GTP-binding protein Rab6 (OJ1457_D07.114), Oryza sativa

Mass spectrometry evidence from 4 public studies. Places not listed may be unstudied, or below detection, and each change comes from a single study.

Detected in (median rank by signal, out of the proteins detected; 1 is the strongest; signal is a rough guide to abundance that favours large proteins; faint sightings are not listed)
  seed	rank 480 of 6000 (1 study)
  leaf	rank 750 of 7800 (3 studies, 490 to 2100)
  seedling	rank 830 of 4200 (1 study)